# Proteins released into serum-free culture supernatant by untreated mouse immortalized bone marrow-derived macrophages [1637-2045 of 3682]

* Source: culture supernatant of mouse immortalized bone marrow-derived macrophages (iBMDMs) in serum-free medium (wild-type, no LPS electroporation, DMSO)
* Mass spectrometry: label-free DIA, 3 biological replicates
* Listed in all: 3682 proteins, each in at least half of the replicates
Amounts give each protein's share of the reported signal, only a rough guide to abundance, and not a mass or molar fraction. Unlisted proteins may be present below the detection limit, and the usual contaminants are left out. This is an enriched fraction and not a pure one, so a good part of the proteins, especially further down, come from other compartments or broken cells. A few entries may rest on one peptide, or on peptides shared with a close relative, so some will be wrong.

* Pitpnb – Phosphatidylinositol transfer protein beta isoform [63 ppm]
* Elac2 – Zinc phosphodiesterase ELAC protein 2 [63 ppm]
* Tiprl – TIP41-like protein [63 ppm]
* Eif1 – Eukaryotic translation initiation factor 1 [63 ppm]
* Hspa13 – Heat shock 70 kDa protein 13 [63 ppm]
* Pnpo – Pyridoxine-5'-phosphate oxidase [63 ppm]
* Mbnl2 – Muscleblind-like protein 2 [63 ppm]
* Cryz – Quinone oxidoreductase [63 ppm]
* Lman2 – Vesicular integral-membrane protein VIP36 [62 ppm]
* Skic3 – Superkiller complex protein 3 [62 ppm]
* Exosc5 – Exosome complex component RRP46 [62 ppm]
* Psmg4 – Proteasome assembly chaperone 4 [62 ppm]
* Eps8 – Epidermal growth factor receptor kinase substrate 8 [62 ppm]
* Macroh2a1 – Core histone macro-H2A.1 [62 ppm]
* Uqcrc2 – Cytochrome b-c1 complex subunit 2, mitochondrial [62 ppm]
* Rbm6 – RNA binding motif protein 6 [62 ppm]
* Niban2 – Protein Niban 2 [61 ppm]
* Arsb – Arylsulfatase B [61 ppm]
* Slc2a1 – Solute carrier family 2, facilitated glucose transporter member 1 [61 ppm]
* Pfdn4 – Prefoldin subunit 4 [61 ppm]
* Tbc1d15 – TBC1 domain family member 15 [61 ppm]
* Gstp1 – Glutathione S-transferase P 1 [61 ppm]
* Por – NADPH--cytochrome P450 reductase [61 ppm]
* Cnot3 – CCR4-NOT transcription complex subunit 3 [61 ppm]
* Sf3b6 – Splicing factor 3B subunit 6 [61 ppm]
* Cops7a – COP9 signalosome complex subunit 7a [61 ppm]
* Casc3 – Protein CASC3 [61 ppm]
* Vapa – Vesicle-associated membrane protein-associated protein A [61 ppm]
* Isoc1 – Isochorismatase domain-containing protein 1 [61 ppm]
* Ptprs – Receptor-type tyrosine-protein phosphatase S [61 ppm]
* Wdr89 – WD repeat-containing protein 89 [61 ppm]
* Endog – Endonuclease G, mitochondrial [60 ppm]
* Mrrf – Ribosome-recycling factor, mitochondrial [60 ppm]
* Pola2 – DNA polymerase alpha subunit B [60 ppm]
* Dync1li1 – Cytoplasmic dynein 1 light intermediate chain 1 [60 ppm]
* Polr2b – DNA-directed RNA polymerase II subunit RPB2 [60 ppm]
* Hdac2 – Histone deacetylase 2 [60 ppm]
* Luc7l – Putative RNA-binding protein Luc7-like 1 [60 ppm]
* Rida – 2-iminobutanoate/2-iminopropanoate deaminase [60 ppm]
* Atp5f1e – ATP synthase F(1) complex subunit epsilon, mitochondrial [60 ppm]
* Fsaf1 – 40S small subunit processome assembly factor 1 [60 ppm]
* Rabgap1 – Rab GTPase-activating protein 1 [60 ppm]
* Cpe – Carboxypeptidase E [60 ppm]
* Wdr74 – WD repeat-containing protein 74 [60 ppm]
* Oxsr1 – Serine/threonine-protein kinase OSR1 [60 ppm]
* Nxf1 – Nuclear RNA export factor 1 [60 ppm]
* Pmpcb – Mitochondrial-processing peptidase subunit beta [60 ppm]
* Ap2m1 – AP-2 complex subunit mu [60 ppm]
* Fkbp5 – Peptidyl-prolyl cis-trans isomerase FKBP5 [60 ppm]
* Plin3 – Perilipin-3 [60 ppm]
* Rbmxl1 – RNA binding motif protein, X-linked-like-1 [59 ppm]
* Man2b1 – Lysosomal alpha-mannosidase [59 ppm]
* Nr2c2ap – Nuclear receptor 2C2-associated protein [59 ppm]
* Ptpn23 – Tyrosine-protein phosphatase non-receptor type 23 [59 ppm]
* Mob1b/Mob1a – MOB kinase activator 1B [59 ppm]
* Uso1 – General vesicular transport factor p115 [59 ppm]
* Mecr – Enoyl-[acyl-carrier-protein] reductase, mitochondrial [59 ppm]
* Morc3 – MORC family CW-type zinc finger protein 3 [59 ppm]
* Cdc5l – Cell division cycle 5-like protein [59 ppm]
* Nmd3 – 60S ribosomal export protein NMD3 [59 ppm]
* Coa7 – Cytochrome c oxidase assembly factor 7 [59 ppm]
* Gmppa – Mannose-1-phosphate guanylyltransferase regulatory subunit alpha [59 ppm]
* Dtd2 – D-aminoacyl-tRNA deacylase 2 [58 ppm]
* Stat5a – Signal transducer and activator of transcription 5A [58 ppm]
* Arfgap2 – ADP-ribosylation factor GTPase-activating protein 2 [58 ppm]
* Ppie – Peptidyl-prolyl cis-trans isomerase E [58 ppm]
* Nudt9 – ADP-ribose pyrophosphatase, mitochondrial [58 ppm]
* Gls – Glutaminase kidney isoform, mitochondrial [58 ppm]
* Usp39 – Ubiquitin carboxyl-terminal hydrolase 39 [58 ppm]
* Mtco2 – Cytochrome c oxidase subunit 2 [58 ppm]
* Cox6b1 – Cytochrome c oxidase subunit 6B1 [58 ppm]
* Wapl – Wings apart-like protein homolog [58 ppm]
* Rpl22l1 – Ribosomal protein eL22-like 1 [58 ppm]
* Dcaf8 – DDB1- and CUL4-associated factor 8 [58 ppm]
* Nop58 – Nucleolar protein 58 [58 ppm]
* Fbxo22 – F-box only protein 22 [58 ppm, found in 2 of 3]
* Nek9 – Serine/threonine-protein kinase Nek9 [58 ppm]
* Serpinb9 – Leukocyte elastase inhibitor [58 ppm]
* Lypla2 – Acyl-protein thioesterase 2 [57 ppm]
* Tjp2 – Tight junction protein 2 [57 ppm]
* Chmp1a – Charged multivesicular body protein 1a [57 ppm]
* Pdcl3 – Phosducin-like protein 3 [57 ppm]
* Ints7 – Integrator complex subunit 7 [57 ppm]
* Stt3a – Dolichyl-diphosphooligosaccharide--protein glycosyltransferase subunit STT3A [57 ppm]
* Dap3 – Small ribosomal subunit protein mS29 [57 ppm]
* Dpp7 – Dipeptidyl peptidase 2 [57 ppm]
* Kctd5 – BTB/POZ domain-containing protein KCTD5 [57 ppm]
* Rpa1 – Replication protein A 70 kDa DNA-binding subunit [57 ppm]
* Srsf5 – Serine/arginine-rich splicing factor 5 [57 ppm]
* Hexim1 – Protein HEXIM1 [57 ppm]
* Gbf1 – Golgi-specific brefeldin A-resistance guanine nucleotide exchange factor 1 [57 ppm]
* Arf4 – ADP-ribosylation factor 4 [57 ppm]
* Myo1f – Myosin IF [57 ppm, found in 2 of 3]
* Cdc34 – Ubiquitin-conjugating enzyme E2 R1 [57 ppm]
* Rwdd4 – RWD domain-containing protein 4 [57 ppm]
* Eci1 – Enoyl-CoA delta isomerase 1, mitochondrial [57 ppm]
* Nherf1 – Na(+)/H(+) exchange regulatory cofactor NHE-RF1 [57 ppm]
* Ppm1f – Protein phosphatase 1F [57 ppm]
* Vps26a – Vacuolar protein sorting-associated protein 26A [57 ppm]
* Atp5pd – ATP synthase peripheral stalk subunit d, mitochondrial [57 ppm]
* Ahnak2 – AHNAK nucleoprotein 2 [57 ppm]
* Nudt21 – Cleavage and polyadenylation specificity factor subunit 5 [56 ppm]
* Epb41 – Protein 4.1 [56 ppm]
* Mrpl41 – Large ribosomal subunit protein mL41 [56 ppm]
* Gpd1l – Glycerol-3-phosphate dehydrogenase 1-like protein [56 ppm]
* Gps1 – G protein pathway suppressor 1 [56 ppm]
* Ddx10 – Probable ATP-dependent RNA helicase DDX10 [56 ppm, found in 2 of 3]
* Mrps30 – Large ribosomal subunit protein mL65 [56 ppm]
* Sephs1 – Selenide, water dikinase 1 [56 ppm]
* Crk – Adapter molecule crk [56 ppm]
* Nudt16l1 – Tudor-interacting repair regulator protein [56 ppm]
* Rrp1 – Ribosomal RNA processing protein 1 homolog A [56 ppm]
* Rab2a – Ras-related protein Rab-2A [56 ppm]
* Cfl2 – Cofilin-2 [56 ppm]
* Nifk – MKI67 FHA domain-interacting nucleolar phosphoprotein [56 ppm]
* Eif2b1 – Translation initiation factor eIF2B subunit alpha [55 ppm]
* Srrt – Serrate RNA effector molecule homolog [55 ppm]
* Glb1 – Beta-galactosidase [55 ppm]
* Pmpca – Mitochondrial-processing peptidase subunit alpha [55 ppm]
* Polr2k – DNA-directed RNA polymerases I, II, and III subunit RPABC4 [55 ppm]
* Acaa1a – 3-ketoacyl-CoA thiolase A, peroxisomal [55 ppm]
* Nae1 – NEDD8-activating enzyme E1 regulatory subunit [55 ppm]
* Rufy1 – RUN and FYVE domain-containing protein 1 [55 ppm]
* Fuca2 – Plasma alpha-L-fucosidase [55 ppm]
* Lpxn – Leupaxin [55 ppm]
* Ap1g1 – AP-1 complex subunit gamma-1 [55 ppm]
* Ankrd52 – Serine/threonine-protein phosphatase 6 regulatory ankyrin repeat subunit C [55 ppm]
* Tdp2 – Tyrosyl-DNA phosphodiesterase 2 [55 ppm]
* Rnaseh2c – Ribonuclease H2 subunit C [55 ppm]
* Agfg1 – Arf-GAP domain and FG repeat-containing protein 1 [55 ppm]
* Gemin4 – Gem (Nuclear organelle) associated protein 4 [55 ppm]
* Dhodh – Dihydroorotate dehydrogenase (quinone), mitochondrial [55 ppm, found in 2 of 3]
* Lfng – Beta-1,3-N-acetylglucosaminyltransferase lunatic fringe [55 ppm]
* Mrpl12 – Large ribosomal subunit protein bL12m [55 ppm]
* Plekho2 – Pleckstrin homology domain-containing family O member 2 [55 ppm]
* Carm1 – Histone-arginine methyltransferase CARM1 [54 ppm]
* Ppil3 – Peptidyl-prolyl cis-trans isomerase-like 3 [54 ppm]
* Arpc5l – Actin-related protein 2/3 complex subunit 5-like protein [54 ppm]
* Ercc6l – DNA excision repair protein ERCC-6-like [54 ppm]
* Mcmbp – Mini-chromosome maintenance complex-binding protein [54 ppm]
* Col1a1 – Collagen alpha-1(I) chain [54 ppm]
* Creb1 – Cyclic AMP-responsive element-binding protein 1 [54 ppm]
* Bst2 – Bone marrow stromal antigen 2 [54 ppm]
* Tnfrsf11a – Tumor necrosis factor receptor superfamily member 11A [54 ppm]
* Ogfr – Opioid growth factor receptor [54 ppm]
* Smarca4 – SWI/SNF-related matrix-associated actin-dependent regulator of chromatin subfamily A member 4 [54 ppm]
* Nup54 – Nuclear pore complex protein Nup54 [54 ppm]
* Fxn – Frataxin, mitochondrial [54 ppm]
* Cdk6 – Cyclin-dependent kinase 6 [54 ppm]
* Cdk2 – Cyclin-dependent kinase 2 [54 ppm]
* Pih1d1 – PIH1 domain-containing protein 1 [54 ppm]
* Tp53bp1 – TP53-binding protein 1 [54 ppm]
* Lsm5 – U6 snRNA-associated Sm-like protein LSm5 [54 ppm]
* Acsf3 – Malonate--CoA ligase ACSF3, mitochondrial [54 ppm]
* Pdlim5 – PDZ and LIM domain protein 5 [54 ppm]
* Rap2b – Ras-related protein Rap-2b [54 ppm]
* Thoc7 – THO complex subunit 7 homolog [54 ppm, found in 2 of 3]
* Gmpr2 – GMP reductase 2 [53 ppm]
* Tra2b – Transformer-2 protein homolog beta [53 ppm]
* Abcf2 – ATP-binding cassette sub-family F member 2 [53 ppm]
* Flii – Protein flightless-1 homolog [53 ppm]
* Stat3 – Signal transducer and activator of transcription 3 [53 ppm]
* Ppp1r12a – Protein phosphatase 1 regulatory subunit 12A [53 ppm]
* Smndc1 – Survival of motor neuron-related-splicing factor 30 [53 ppm]
* Trim33 – E3 ubiquitin-protein ligase TRIM33 [53 ppm]
* Atp6v1f – V-type proton ATPase subunit F [53 ppm]
* Spout1 – 28S rRNA (uridine-N(3))-methyltransferase [53 ppm]
* Me1 – NADP-dependent malic enzyme [53 ppm]
* Nmt2 – Glycylpeptide N-tetradecanoyltransferase 2 [53 ppm]
* Tomm34 – Mitochondrial import receptor subunit TOM34 [53 ppm]
* Tnfrsf9 – Tumor necrosis factor receptor superfamily member 9 [53 ppm]
* Coq9 – Ubiquinone biosynthesis protein COQ9, mitochondrial [53 ppm, found in 2 of 3]
* Lamtor3 – Ragulator complex protein LAMTOR3 [53 ppm]
* Brox – BRO1 domain-containing protein BROX [53 ppm]
* Dnpep – Aspartyl aminopeptidase [53 ppm]
* Glrx5 – Glutaredoxin-related protein 5, mitochondrial [53 ppm]
* Anxa11 – Annexin A11 [52 ppm]
* Ube2g1 – Ubiquitin-conjugating enzyme E2 G1 [52 ppm]
* Eri1 – 3'-5' exoribonuclease 1 [52 ppm, found in 2 of 3]
* Smap2 – Stromal membrane-associated protein 2 [52 ppm]
* Cab39 – Calcium-binding protein 39 [52 ppm]
* Ifrd1 – Interferon-related developmental regulator 1 [52 ppm]
* Dnajc24 – DnaJ homolog subfamily C member 24 [52 ppm]
* Ago2 – Protein argonaute-2 [52 ppm]
* Wdr5 – WD repeat-containing protein 5 [52 ppm]
* Minpp1 – Multiple inositol polyphosphate phosphatase 1 [52 ppm]
* Wasf2 – Actin-binding protein WASF2 [52 ppm]
* Faim – Fas apoptotic inhibitory molecule 1 [52 ppm]
* Klhl9 – Kelch-like protein 9 [52 ppm]
* Luc7l2 – Putative RNA-binding protein Luc7-like 2 [52 ppm]
* Ccdc97 – Coiled-coil domain-containing protein 97 [52 ppm]
* Zfand2b – AN1-type zinc finger protein 2B [51 ppm]
* Dnaaf10 – Dynein axonemal assembly factor 10 [51 ppm]
* Gys1 – Glycogen [starch] synthase, muscle [51 ppm]
* Sdc1 – Syndecan-1 [51 ppm]
* Alad – Delta-aminolevulinic acid dehydratase [51 ppm]
* Eif4ebp2 – Eukaryotic translation initiation factor 4E-binding protein 2 [51 ppm]
* Ptk2b – non-specific protein-tyrosine kinase [51 ppm]
* Ube2e1 – Ubiquitin-conjugating enzyme E2 E1 [51 ppm]
* Wiz – Widely-interspaced zinc finger motifs [51 ppm, found in 2 of 3]
* Rnf2 – E3 ubiquitin-protein ligase RING2 [51 ppm]
* Oxct1 – Succinyl-CoA:3-ketoacid coenzyme A transferase 1, mitochondrial [51 ppm]
* Lamtor2 – Ragulator complex protein LAMTOR2 [51 ppm]
* Fam136a – Protein FAM136A [51 ppm]
* Ptpn12 – Tyrosine-protein phosphatase non-receptor type 12 [50 ppm]
* Wtap – Pre-mRNA-splicing regulator WTAP [50 ppm]
* Mt1 – Metallothionein-1 [50 ppm]
* Dhdh – Trans-1,2-dihydrobenzene-1,2-diol dehydrogenase [50 ppm]
* Bag2 – BAG family molecular chaperone regulator 2 [50 ppm]
* Rnf114 – E3 ubiquitin-protein ligase RNF114 [50 ppm]
* Ppic – Peptidyl-prolyl cis-trans isomerase C [50 ppm]
* Ddx3y – ATP-dependent RNA helicase DDX3Y [50 ppm]
* Ttll12 – Tubulin--tyrosine ligase-like protein 12 [50 ppm]
* Cth – Cystathionine gamma-lyase [50 ppm]
* Rabggta – Geranylgeranyl transferase type-2 subunit alpha [50 ppm]
* Glg1 – Golgi apparatus protein 1 [50 ppm]
* Ube2q1 – Ubiquitin-conjugating enzyme E2 Q1 [50 ppm]
* Acad9 – Complex I assembly factor ACAD9, mitochondrial [50 ppm]
* Ilf2 – Interleukin enhancer-binding factor 2 [50 ppm]
* Lactb2 – Endoribonuclease LACTB2 [50 ppm]
* Nup43 – Nucleoporin Nup43 [50 ppm]
* Cpped1 – Serine/threonine-protein phosphatase CPPED1 [50 ppm]
* Pxn – Paxillin [50 ppm]
* QNG1 – Queuosine 5'-phosphate N-glycosylase/hydrolase [50 ppm]
* Dnm3 – Dynamin-3 [50 ppm, found in 2 of 3]
* Lsm2 – U6 snRNA-associated Sm-like protein LSm2 [50 ppm]
* Cyria – CYFIP-related Rac1 interactor A [50 ppm]
* Uri1 – Unconventional prefoldin RPB5 interactor [50 ppm]
* Gyg1 – Glycogenin-1 [49 ppm]
* Anpep – Aminopeptidase N [49 ppm]
* Htatsf1 – 17S U2 SnRNP complex component HTATSF1 [49 ppm]
* Gsdmd – Gasdermin-D [49 ppm]
* Flnc – Filamin-C [49 ppm]
* Grk2 – Beta-adrenergic receptor kinase 1 [49 ppm]
* Twf1 – Twinfilin-1 [49 ppm]
* Fam98a – Protein FAM98A [49 ppm]
* Rnf20 – E3 ubiquitin-protein ligase BRE1A [49 ppm]
* Scamp3 – Secretory carrier-associated membrane protein 3 [49 ppm]
* Gripap1 – GRIP1-associated protein 1 [49 ppm]
* Nenf – Neudesin [49 ppm]
* Akr7a2 – Aflatoxin B1 aldehyde reductase member 2 [49 ppm]
* Agl – Glycogen debranching enzyme [49 ppm]
* Rcn2 – Reticulocalbin-2 [49 ppm]
* Trim25 – E3 ubiquitin/ISG15 ligase TRIM25 [49 ppm]
* Vdac3 – Non-selective voltage-gated ion channel VDAC3 [49 ppm]
* Strn3 – Striatin-3 [49 ppm]
* Gphn – Gephyrin [49 ppm]
* Exoc8 – Exocyst complex component 8 [49 ppm]
* Prpf3 – U4/U6 small nuclear ribonucleoprotein Prp3 [49 ppm]
* Upf3b – UPF3 regulator of nonsense transcripts homolog B (yeast) [48 ppm]
* Dock11 – Dedicator of cytokinesis protein 11 [48 ppm]
* Mtx1 – Metaxin-1 [48 ppm]
* Cog6 – Conserved oligomeric Golgi complex subunit 6 [48 ppm, found in 2 of 3]
* Add1 – Alpha-adducin [48 ppm]
* Mesd – LRP chaperone MESD [48 ppm]
* Gins3 – DNA replication complex GINS protein PSF3 [48 ppm]
* Iscu – Iron-sulfur cluster assembly enzyme ISCU [48 ppm]
* Agfg2 – Arf-GAP domain and FG repeat-containing protein 2 [48 ppm]
* Smarce1 – SWI/SNF-related matrix-associated actin-dependent regulator of chromatin subfamily E member 1 [48 ppm]
* Psmd5 – 26S proteasome non-ATPase regulatory subunit 5 [48 ppm]
* Clint1 – Clathrin interactor 1 [48 ppm]
* Camk2d – Calcium/calmodulin-dependent protein kinase type II subunit delta [48 ppm]
* Napa – Alpha-soluble NSF attachment protein [48 ppm]
* Pclaf – PCNA-associated factor [48 ppm]
* Adam10 – Disintegrin and metalloproteinase domain-containing protein 10 [48 ppm]
* Exosc8 – Exosome complex component RRP43 [47 ppm]
* Cks1b – Cyclin-dependent kinases regulatory subunit 1 [47 ppm]
* Dync1i2 – Cytoplasmic dynein 1 intermediate chain 2 [47 ppm]
* Rnmt – mRNA cap guanine-N(7) methyltransferase [47 ppm]
* Dkc1 – H/ACA ribonucleoprotein complex subunit DKC1 [47 ppm]
* Rtn4 – Reticulon-4 [47 ppm]
* Rif1 – Telomere-associated protein RIF1 [47 ppm]
* Nufip2 – FMR1-interacting protein NUFIP2 [47 ppm]
* Mtrex – Exosome RNA helicase MTR4 [47 ppm]
* Mettl1 – tRNA (guanine-N(7)-)-methyltransferase [47 ppm]
* Slc6a6 – Sodium- and chloride-dependent taurine transporter [47 ppm]
* Mtmr2 – Phosphatidylinositol-3,5-bisphosphate 3-phosphatase MTMR2 [47 ppm]
* Drg2 – Developmentally-regulated GTP-binding protein 2 [47 ppm]
* Dnm1l – Dynamin-1-like protein [47 ppm]
* Lipg – Endothelial lipase [47 ppm]
* Rtf1 – RNA polymerase-associated protein RTF1 homolog [47 ppm]
* Nup37 – Nucleoporin Nup37 [47 ppm]
* Chm – Rab proteins geranylgeranyltransferase component A 1 [47 ppm]
* Btf3l4 – Transcription factor BTF3 homolog 4 [47 ppm]
* Tgoln1 – Trans-Golgi network integral membrane protein 1 [47 ppm]
* Eef1e1 – Eukaryotic translation elongation factor 1 epsilon-1 [47 ppm]
* Rrs1 – Ribosome biogenesis regulatory protein homolog [47 ppm]
* Cul1 – Cullin-1 [47 ppm]
* Copz1 – Coatomer subunit zeta-1 [47 ppm]
* Ndrg2 – Protein NDRG2 [47 ppm]
* Tes – Testin [46 ppm]
* Zcchc8 – Zinc finger CCHC domain-containing protein 8 [46 ppm]
* Comt – Catechol O-methyltransferase [46 ppm]
* Rbm12 – RNA-binding protein 12 [46 ppm]
* Slc1a5 – Amino acid transporter [46 ppm]
* Stk4 – Serine/threonine-protein kinase 4 [46 ppm]
* Ube2b – Ubiquitin-conjugating enzyme E2 B [46 ppm]
* Cdk4 – Cyclin-dependent kinase 4 [46 ppm]
* Pcid2 – PCI domain-containing protein 2 [46 ppm]
* Pals2 – Protein PALS2 [46 ppm]
* Map2k3 – Dual specificity mitogen-activated protein kinase kinase 3 [46 ppm]
* Cd2bp2 – CD2 antigen cytoplasmic tail-binding protein 2 [46 ppm]
* Vps33a – Vacuolar protein sorting-associated protein 33A [46 ppm]
* Prpf4 – U4/U6 small nuclear ribonucleoprotein Prp4 [46 ppm]
* Srrm1 – Serine/arginine repetitive matrix protein 1 [46 ppm]
* Idh3g – Isocitrate dehydrogenase [NAD] subunit gamma 1, mitochondrial [46 ppm]
* Ik – Protein Red [46 ppm]
* Bloc1s3 – Biogenesis of lysosome-related organelles complex 1 subunit 3 [46 ppm, found in 2 of 3]
* Bcl7b – B-cell CLL/lymphoma 7 protein family member B [45 ppm]
* Aarsd1 – Alanyl-tRNA editing protein Aarsd1 [45 ppm]
* Snrpc – U1 small nuclear ribonucleoprotein C [45 ppm]
* Ttc27 – Tetratricopeptide repeat protein 27 [45 ppm]
* Actr1b – Beta-centractin [45 ppm]
* Eif3m – Eukaryotic translation initiation factor 3 subunit M [45 ppm]
* Larp4b – La-related protein 4B [45 ppm]
* Clpp – ATP-dependent Clp protease proteolytic subunit, mitochondrial [45 ppm]
* Colgalt1 – Procollagen galactosyltransferase 1 [45 ppm]
* Hgh1 – Protein HGH1 homolog [45 ppm]
* Hdhd2 – Haloacid dehalogenase-like hydrolase domain-containing protein 2 [45 ppm]
* Lin7c – Protein lin-7 homolog C [45 ppm]
* Slc4a7 – Sodium bicarbonate cotransporter 3 [45 ppm]
* Atp5mf – ATP synthase F(0) complex subunit f, mitochondrial [45 ppm]
* Srp14 – Signal recognition particle 14 kDa protein [45 ppm]
* Wbp11 – WW domain-binding protein 11 [45 ppm]
* Snx9 – Sorting nexin-9 [45 ppm]
* Wdr46 – WD repeat-containing protein 46 [45 ppm, found in 2 of 3]
* Otulin – Ubiquitin thioesterase otulin [45 ppm]
* Anxa7 – Annexin A7 [45 ppm]
* Gtf2e1 – General transcription factor IIE subunit 1 [45 ppm]
* Mrpl1 – Large ribosomal subunit protein uL1m [45 ppm]
* Trmt2a – tRNA (uracil-5-)-methyltransferase homolog A [45 ppm]
* Smchd1 – Structural maintenance of chromosomes flexible hinge domain-containing protein 1 [45 ppm]
* Cox5b – Cytochrome c oxidase subunit 5B, mitochondrial [45 ppm]
* Pdcd6 – Programmed cell death protein 6 [44 ppm]
* Arrb2 – Beta-arrestin-2 [44 ppm]
* Txndc9 – Thioredoxin domain-containing protein 9 [44 ppm]
* Inpp5d – Phosphatidylinositol 3,4,5-trisphosphate 5-phosphatase 1 [44 ppm]
* Mrps26 – Small ribosomal subunit protein mS26 [44 ppm]
* Srpk1 – SRSF protein kinase 1 [44 ppm]
* Xrn2 – 5'-3' exoribonuclease 2 [44 ppm]
* Eea1 – Early endosome antigen 1 [44 ppm]
* Osbp – Oxysterol-binding protein 1 [44 ppm]
* Pggt1b – Geranylgeranyl transferase type-1 subunit beta [44 ppm]
* Thada – tRNA (32-2'-O)-methyltransferase regulator THADA [44 ppm]
* Sltm – SAFB-like transcription modulator [44 ppm]
* Flrt2 – Leucine-rich repeat transmembrane protein FLRT2 [44 ppm]
* Plek – Pleckstrin [44 ppm]
* Ddi1 – Protein DDI1 homolog 1 [44 ppm, found in 2 of 3]
* Rybp – RING1 and YY1-binding protein [44 ppm]
* Cct6b – T-complex protein 1 subunit zeta-2 [44 ppm]
* Cnot9 – CCR4-NOT transcription complex subunit 9 [44 ppm]
* Gne – Bifunctional UDP-N-acetylglucosamine 2-epimerase/N-acetylmannosamine kinase [44 ppm]
* Hmgcl – Hydroxymethylglutaryl-CoA lyase, mitochondrial [44 ppm]
* Dph1 – 2-(3-amino-3-carboxypropyl)histidine synthase subunit 1 [44 ppm]
* Hibadh – 3-hydroxyisobutyrate dehydrogenase, mitochondrial [44 ppm]
* Riox2 – Ribosomal oxygenase 2 [44 ppm]
* Eml4 – Echinoderm microtubule-associated protein-like 4 [44 ppm]
* Polr1b – DNA-directed RNA polymerase I subunit RPA2 [43 ppm]
* Cd14 – Monocyte differentiation antigen CD14 [43 ppm]
* Polr3f – DNA-directed RNA polymerase III subunit RPC6 [43 ppm]
* Prmt7 – Protein arginine N-methyltransferase 7 [43 ppm]
* Dsp – Desmoplakin [43 ppm]
* Q8K039 – Uncharacterized protein KIAA1143 homolog [43 ppm]
* Akap8 – A-kinase anchor protein 8 [43 ppm]
* Rilpl2 – RILP-like protein 2 [43 ppm]
* Lcp2 – Lymphocyte cytosolic protein 2 [43 ppm]
* Pld3 – 5'-3' exonuclease PLD3 [43 ppm]
* Sec23ip – Sec23 interacting protein [43 ppm]
* Cfh – Complement factor H [43 ppm]
* Polr2i – DNA-directed RNA polymerase II subunit RPB9 [43 ppm]
* Eif2b4 – Translation initiation factor eIF2B subunit delta [43 ppm]
* Erap1 – Endoplasmic reticulum aminopeptidase 1 [43 ppm]
* Smarcc2 – SWI/SNF complex subunit SMARCC2 [43 ppm, found in 2 of 3]
* Rap1b – Ras-related protein Rap-1b [43 ppm]
* Gfer – FAD-linked sulfhydryl oxidase ALR [43 ppm]
* Dph5 – Diphthine methyl ester synthase [43 ppm]
* Usp10 – Ubiquitin carboxyl-terminal hydrolase 10 [43 ppm]
* Ndrg3 – Protein NDRG3 [42 ppm]
* B4galnt1 – Beta-1,4 N-acetylgalactosaminyltransferase 1 [42 ppm]
* Vcpkmt – Protein N-lysine methyltransferase METTL21D [42 ppm]
* Pmm1 – Phosphomannomutase 1 [42 ppm]
* Nmral1 – NmrA-like family domain-containing protein 1 [42 ppm]
* Papss1 – Bifunctional 3'-phosphoadenosine 5'-phosphosulfate synthase 1 [42 ppm]
* Utp14a – U3 small nucleolar RNA-associated protein 14 homolog A [42 ppm]
* Babam2 – BRISC and BRCA1-A complex member 2 [42 ppm]
* Gaa – Lysosomal alpha-glucosidase [42 ppm]
* Aamdc – Mth938 domain-containing protein [42 ppm, found in 2 of 3]
* Ogt – UDP-N-acetylglucosamine--peptide N-acetylglucosaminyltransferase 110 kDa subunit [42 ppm]
* Sde2 – Splicing regulator SDE2 [42 ppm, found in 2 of 3]
* Ubr1 – E3 ubiquitin-protein ligase UBR1 [42 ppm]
* Pafah1b3 – Platelet-activating factor acetylhydrolase IB subunit alpha1 [42 ppm]
* Apip – Methylthioribulose-1-phosphate dehydratase [42 ppm]
* Adam17 – Disintegrin and metalloproteinase domain-containing protein 17 [42 ppm]
* Eps15 – Epidermal growth factor receptor substrate 15 [42 ppm]
* Gclc – Glutamate--cysteine ligase catalytic subunit [42 ppm]
* Fcer1g – High affinity immunoglobulin epsilon receptor subunit gamma [42 ppm]
* Uap1 – UDP-N-acetylhexosamine pyrophosphorylase [42 ppm]
* Cdc26 – Anaphase-promoting complex subunit CDC26 [42 ppm]
* Znhit2 – Zinc finger HIT domain-containing protein 2 [42 ppm, found in 2 of 3]
* Rap2c – Ras-related protein Rap-2c [42 ppm]
* Gsk3b – Glycogen synthase kinase-3 beta [42 ppm]
* Spag7 – Sperm-associated antigen 7 [42 ppm]
* Tbk1 – Serine/threonine-protein kinase TBK1 [42 ppm]
* Mrpl46 – Large ribosomal subunit protein mL46 [42 ppm, found in 2 of 3]
* Wdr33 – pre-mRNA 3' end processing protein WDR33 [41 ppm]
* Map7d1 – MAP7 domain-containing protein 1 [41 ppm]
* Steep1 – STING ER exit protein [41 ppm]
* Tgs1 – Trimethylguanosine synthase [41 ppm]
* Chd4 – Chromodomain-helicase-DNA-binding protein 4 [41 ppm]